**Subcellular localization map of proteins in steatotic mouse liver after high-fat feeding (1 to 417 of 2922)**

Livers from mice fed a high-fat diet, which develop fatty (steatotic) liver, were fractionated on a sucrose density gradient, and each fraction was analysed for both proteins and lipids. A neural network trained on marker proteins assigned proteins to compartments from their distribution across the fractions, and the same model was then used to place lipids.

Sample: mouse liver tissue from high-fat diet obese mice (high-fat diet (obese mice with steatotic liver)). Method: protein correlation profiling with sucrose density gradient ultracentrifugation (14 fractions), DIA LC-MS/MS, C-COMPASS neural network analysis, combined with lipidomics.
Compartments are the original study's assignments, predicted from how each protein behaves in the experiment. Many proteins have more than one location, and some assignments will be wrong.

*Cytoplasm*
2700097O09Rik [Q6PGK3]
Aacs [Q9D2R0]
Aars1 [Q8BGQ7]
Aasdhppt [Q9CQF6]
Abcf3 [Q8K268]
Abhd4 [Q3U7M5]
Abraxas2 [Q3TCJ1]
Acaca [Q5SWU9]
Acap2 [Q6ZQK5]  annotated in UniProt as endosome membrane and cell membrane
Acat2 [Q8CAY6]
Acat3 [Q80X81]
Acbd6 [Q9D061]
Acly [Q3TS02]
Acmsd [Q8R519]
Aco1 [P28271]
Acot1 [O55137]
Acot11 [Q8VHQ9]
Acot12 [Q9DBK0]
Acta2 [P62737]
Actbl2 [Q8BFZ3]
Actr10 [Q9QZB7]
Actr1b [Q8R5C5]
Actr2 [P61161]
Actr3 [Q99JY9]
Acy1 [A0A087WPX1]
Acy3 [Q91XE4]
Acyp2 [P56375]
Ada [P03958]
Adh1 [P00329]
Adh4 [Q9QYY9]
Adh5 [P28474]
Adi1 [Q99JT9]
Adk [P55264]
Adprh [P54923]
Adprm [Q99KS6]
Adprs [Q8CG72]
Adrm1b [A0A0A6YVU8]
Adsl [P54822]
Adss1 [P28650]
Adss2 [P46664]
Afap1l2 [Q5DTU0]
Afmid [Q8K4H1]
Aftph [Q80WT5]
Agap3 [A0A0G2JDW1]
Agfg2 [Q3TBU7]
Agtpbp1 [Q641K1]
Ahcy [P50247]
Ahcyl1 [Q80SW1]
Ahr [Q3U5D9]
Ahsa1 [Q8BK64]
Aimp1 [P31230]
Aimp2 [Q8R010]
Aip [O08915]
Ak1 [Q9R0Y5]
Ak6 [Q8VCP8]
Akap10 [O88845]
Akr1a1 [Q9JII6]
Akr1b1 [P45376]
Akr1b8 [P45377]
Akr1c12 [Q9JLI0]
Akr1c13 [Q8VC28]
Akr1c14 [Q91WT7]
Akr1c18 [Q8K023]
Akr1c20 [Q8VC77]
Akr1c6 [P70694]
Akr1d1 [Q8VCX1]
Akr1e2 [Q9DCT1]
Akr7a2 [Q8CG76]
Alad [P10518]
Alb [P07724]  annotated in UniProt as secreted
Aldh16a1 [Q571I9]
Aldh1a1 [P24549]
Aldh1a7 [O35945]
Aldh1l1 [Q8R0Y6]
Aldh8a1 [Q8BH00]
Aldh9a1 [Q9JLJ2]
Aldoa [P05064]
Aldob [Q91Y97]
Aldoc [P05063]
Alkbh3 [Q8K1E6]
Alkbh8 [Q80Y20]
Als2 [Q920R0]
Amdhd1 [Q9DBA8]
Amdhd2 [Q8JZV7]
Anapc2 [Q8BZQ7]
Anapc4 [Q91W96]  annotated in UniProt as nucleus
Anapc5 [A0A0G2JDE8]
Ankfy1 [Q810B6]
Ankrd28 [Q505D1]
Ankrd49 [Q8VE42]  annotated in UniProt as nucleus
Ankrd52 [Q8BTI7]
Anks1a [P59672]
Anp32a [O35381]
Anp32b [Q9EST5]  annotated in UniProt as nucleus
Anxa1 [P10107]
Anxa11 [P97384]
Anxa3 [O35639]
Anxa4 [P97429]  annotated in UniProt as zymogen granule membrane
Anxa5 [P48036]
Anxa7 [Q07076]
Aox2 [Q5SGK3]
Ap3b1 [Q9Z1T1]
Ap3d1 [O54774]
Ap3s1 [Q9DCR2]
Ap4b1 [A0A0G2JFY6]
Ap4m1 [Q9JKC7]  annotated in UniProt as Golgi and early endosome
Ap5m1 [Q8BJ63]
Apba3 [O88888]
Apeh [Q8R146]
Apip [Q9WVQ5]
Apoa1 [Q00623]  annotated in UniProt as secreted
Appl1 [Q8K3H0]
Appl2 [Q8K3G9]
Aprt [P08030]
Araf [P04627]
Arap3 [Q8R5G7]
Arf1 [P84078]  annotated in UniProt as Golgi and synapse
Arf4 [P61750]  annotated in UniProt as Golgi and membrane
Arf5 [P84084]
Arg1 [Q61176]
Arhgap35 [Q91YM2]
Arhgdia [Q99PT1]
Arhgdib [Q61599]
Arhgef16 [Q3U5C8]
Arih2 [Q9Z1K6]
Ark2n [Q0VAW6]
Arl1 [P61211]  annotated in UniProt as Golgi and membrane
Arl2 [Q9D0J4]
Arl3 [Q9WUL7]
Arl5b [Q6NXZ5]
Armc6 [Q8BNU0]
Armc9 [Q9D2I5]
Arpc1b [Q91Z25]
Arpc2 [Q9CVB6]
Arpc4 [P59999]
Arpc5 [Q3UA72]
Arpin [Q9D0A3]  annotated in UniProt as cell projection and lamellipodium
As3mt [Q91WU5]
Asb13 [Q8VBX0]
Asb6 [Q91ZU1]
Asl [Q91YI0]
Aspa [Q8R3P0]
Aspdh [Q9DCQ2]
Aspscr1 [Q8VBT9]
Asrgl1 [Q8C0M9]
Ass1 [P16460]
Atg101 [Q9D8Z6]
Atg12 [Q9CQY1]
Atg16l1 [Q8C0J2]
Atg2a [Q6P4T0]  annotated in UniProt as preautophagosomal structure membrane and lipid droplet
Atg2b [Q80XK6]  annotated in UniProt as preautophagosomal structure membrane and lipid droplet
Atg4b [A0A087WNY2]
Atg5 [Q99J83]
Atg7 [A0A0A0MQN4]
Atic [Q9CWJ9]
Atox1 [O08997]
Atp6v1a [P50516]
Atp6v1b2 [P62814]
Atp6v1c1 [Q9Z1G3]
Atp6v1d [P57746]
Atp6v1e1 [P50518]
Atp6v1h [A0A0A6YX18]
Atxn10 [P28658]
Avl9 [Q80U56]  annotated in UniProt as recycling endosome and membrane
Babam1 [Q3UI43]
Bag3 [Q9JLV1]
Bax [Q07813]
Bbox1 [Q924Y0]
Bcar1 [Q61140]
Bcar3 [Q9QZK2]
Bccip [Q9CWI3]
Bco1 [Q9JJS6]
Becn1 [O88597]
Bhmt [O35490]
Bhmt2 [Q91WS4]
Bid [P70444]
Bin1 [O08539]
Birc6 [O88738]
Blmh [Q8R016]
Bloc1s4 [Q8VED2]
Bloc1s5 [Q8R015]
Bloc1s6 [Q9R0C0]
Blvra [Q9CY64]
Blvrb [Q923D2]
Bola2 [Q8BGS2]
Bpgm [P15327]
Bpnt1 [Q9Z0S1]
Brap [Q99MP8]
Brcc3 [P46737]
Ca2 [P00920]
Ca3 [P16015]
Cab39 [Q06138]
Cab39l [Q9DB16]
Cacybp [Q9CXW3]
Camk1 [Q91YS8]
Cand1 [Q6ZQ38]
Cap1 [P40124]  annotated in UniProt as cell membrane
Capn1 [O35350]
Capn2 [O08529]
Capn7 [Q9R1S8]  annotated in UniProt as nucleus
Capza1 [P47753]
Capza2 [P47754]
Carhsp1 [Q9CR86]
Carnmt1 [Q80UY1]
Cars1 [Q9ER72]
Casp3 [P70677]
Casp6 [O08738]
Casp7 [P97864]
Casp8 [A0A087WQT6]
Cbl [P22682]
Cbr1 [P48758]
Cbr3 [Q8K354]
Cbs [Q91WT9]
Ccdc25 [Q78PG9]  annotated in UniProt as cell membrane and endomembrane system
Ccdc92b [Q5SUE3]
Ccndbp1 [Q3TVC7]
Ccs [Q9WU84]
Ccser2 [Q3UHI0]
Cct2 [P80314]
Cct4 [P80315]
Cct5 [P80316]
Cct6a [P80317]
Cct6b [Q61390]
Cct7 [P80313]
Ccz1 [Q8C1Y8]  annotated in UniProt as lysosome
Cd2ap [Q9JLQ0]
Cdan1 [Q8CC12]
Cdc123 [Q8CII2]
Cdc26 [Q99JP4]  annotated in UniProt as nucleus
Cdc37 [Q61081]
Cdc37l1 [Q9CZP7]
Cdc42 [P60766]
Cdk4 [P30285]
Cdk5 [P49615]
Cdk6 [Q64261]
Cdkn1b [P46414]
Cep97 [Q9CZ62]
Cert1 [Q9EQG9]
Cfap298 [Q8BL95]
Cfap36 [Q8C6E0]
Cfl1 [P18760]
Cfl2 [P45591]
Chac2 [Q9CQG1]
Chil4 [Q91Z98]
Chka [O54804]
Chmp1a [Q921W0]
Chmp1b2 [Q9CQD4]
Chmp2a [Q9DB34]
Chmp2b [Q8BJF9]
Chmp3 [Q9CQ10]
Chmp4b [Q9D8B3]
Chmp7 [Q8R1T1]
Chn2 [Q3V2R3]
Chordc1 [Q9D1P4]
Ciao1 [Q99KN2]
Ciao3 [Q7TMW6]
Ciapin1 [Q8WTY4]
Ckb [Q04447]
Ckm [P07310]
Clasp1 [A0A087WNW8]
Clic1 [Q9Z1Q5]
Clns1a [Q61189]
Cmah [Q61419]
Cmbl [Q8R1G2]
Cmpk1 [Q9DBP5]
Cmpk2 [Q3U5Q7]  annotated in UniProt as mitochondrion
Cmtr1 [Q9DBC3]  annotated in UniProt as nucleus
Cnbp [P53996]
Cndp2 [Q9D1A2]
Cnn3 [Q9DAW9]
Coasy [Q9DBL7]
Cog1 [Q9Z160]  annotated in UniProt as Golgi
Cog2 [Q921L5]  annotated in UniProt as Golgi
Cog6 [Q8BRB0]
Cog7 [Q3UM29]  annotated in UniProt as Golgi
Cog8 [Q9JJA2]  annotated in UniProt as Golgi
Commd3 [Q63829]
Cops2 [P61202]
Cops3 [O88543]
Cops4 [O88544]
Cops5 [O35864]
Cops7a [Q9CZ04]
Cops7b [Q8BV13]
Cops8 [Q8VBV7]
Coro1a [O89053]
Coro1b [Q9WUM3]
Coro7 [Q9D2V7]
Cpne3 [Q8BT60]
Cpped1 [Q8BFS6]
Cradd [O88843]
Crbn [Q8C7D2]
Crip1 [A0A0G2JEK2]
Crip2 [Q9DCT8]
Crk [Q64010]
Crkl [P47941]
Crygn [Q8VHL5]
Cryl1 [Q99KP3]
Cryz [P47199]
Csad [Q9DBE0]
Cse1l [Q9ERK4]
Csk [P41241]
Csnk2a1 [Q60737]  annotated in UniProt as nucleus
Csnk2b [P67871]  annotated in UniProt as nucleus
Cstb [Q62426]
Ctc1 [Q5SUQ9]  annotated in UniProt as nucleus and chromosome
Ctdp1 [Q7TSG2]
Cth [Q8VCN5]
Ctps1 [P70698]
Ctps2 [P70303]
Cul1 [Q9WTX6]
Cul2 [Q9D4H8]  annotated in UniProt as nucleus
Cul3 [Q9JLV5]
Cul4a [Q3TCH7]
Custos [Q3UY34]  annotated in UniProt as nucleus
Cygb [Q9CX80]
Cyp7a1 [Q64505]  annotated in UniProt as endoplasmic reticulum and microsome membrane
Cyria [Q8BHZ0]  annotated in UniProt as membrane
Cyrib [Q921M7]  annotated in UniProt as membrane and mitochondrion
Daam2 [Q80U19]
Dap [Q91XC8]
Dapk2 [Q8VDF3]
Dars1 [Q922B2]
Dbnl [Q62418]
Dbr1 [Q923B1]  annotated in UniProt as nucleus
Dcaf1 [Q80TR8]
Dcaf11 [Q91VU6]
Dcaf5 [Q80T85]
Dcaf8 [Q8N7N5]
Dcps [Q9DAR7]
Dctn2 [Q99KJ8]
Dctn3 [Q9Z0Y1]
Dcun1d2 [Q8BZJ7]
Dcun1d4 [Q8C5X2]
Dcxr [Q91X52]  annotated in UniProt as membrane and apical cell membrane
Ddah1 [Q9CWS0]
Ddah2 [Q99LD8]
Ddb1 [Q3U1J4]
Ddc [O88533]
Ddhd2 [Q80Y98]
Ddt [O35215]
Ddx19a [Q61655]
Ddx19b [Q8BZY3]
Ddx20 [Q9JJY4]
Ddx42 [Q810A7]
Dennd4b [Q3U1Y4]  annotated in UniProt as Golgi
Depdc7 [Q91WS7]
Depp1 [Q8K2F3]
Deptor [Q570Y9]  annotated in UniProt as lysosome
Dera [Q91YP3]
Dgkq [Q6P5E8]
Dhdh [Q9DBB8]
Dhfr [P00375]
Dhrs11 [Q3U0B3]  annotated in UniProt as secreted
Dis3l2 [Q8CI75]
Dnaaf9 [Q7TT23]
Dnaja1 [P63037]
Dnaja2 [Q9QYJ0]  annotated in UniProt as membrane
Dnajb2 [Q9QYI5]
Dnajb4 [Q9D832]
Dnajc7 [Q9QYI3]
Dnpep [Q3TVK3]
Dnph1 [Q80VJ3]
Dock1 [Q8BUR4]
Dph1 [Q5NCQ5]
Dph5 [Q9CWQ0]
Dpp3 [Q99KK7]
Dpp8 [Q80YA7]
Dpp9 [Q8BVG4]
Dpyd [Q8CHR6]
Dpys [Q9EQF5]
Dpysl2 [O08553]
Dqx1 [Q924H9]  annotated in UniProt as nucleus
Drg2 [Q9QXB9]
Dst [A0A087WSP0]
Dstn [Q9R0P5]
Dus3l [Q91XI1]
Dusp12 [Q9D0T2]
Dusp22 [Q99N11]
Dusp23 [Q6NT99]
Dusp28 [Q8BTR5]
Dym [Q8CHY3]
Dync1h1 [Q9JHU4]
Dync1li1 [Q8R1Q8]
Dync1li2 [Q6PDL0]
Dynlt3 [P56387]
Ecd [Q9CS74]
Echdc1 [Q9D9V3]
Ecpas [Q6PDI5]
Eea1 [Q8BL66]
Eef1a1 [P10126]
Eef1a2 [P62631]  annotated in UniProt as endoplasmic reticulum
Eef1b [O70251]
Eef1d [Q80T06]
Eef1e1 [Q9D1M4]
Eef1g [Q9D8N0]
Eef2 [P58252]
Eef2k [O08796]
Efhd2 [Q8C845]
Ehd1 [Q9WVK4]
Ehd3 [Q9QXY6]
Eif2b1 [Q99LC8]
Eif2b2 [Q99LD9]
Eif2b5 [Q8CHW4]
Eif2d [Q61211]
Eif4a1 [P60843]
Eif4a2 [P10630]
Eif4e [P63073]
Eif4e3 [Q9DBB5]
Eif4ebp2 [P70445]
Eif6 [O55135]
Eipr1 [Q8K0G5]  annotated in UniProt as Golgi
Elob [P62869]  annotated in UniProt as nucleus
Eloc [A0A087WNT1]
Elp1 [Q7TT37]
Elp2 [Q91WG4]
Elp3 [Q9CZX0]
Elp4 [Q9ER73]

Mitochondrial assignments are coherent, covering respiratory chain and ATP synthase subunits, mitochondrial ribosome and tRNA ligases, and import machinery such as Timm21. Nuclear assignments include splicing and RNA-processing factors and nuclear-envelope proteins such as Aladin and Nurim. A few placements, such as phenylalanyl-tRNA synthetase in the nucleus, are less expected and may reflect co-sedimentation rather than true residence.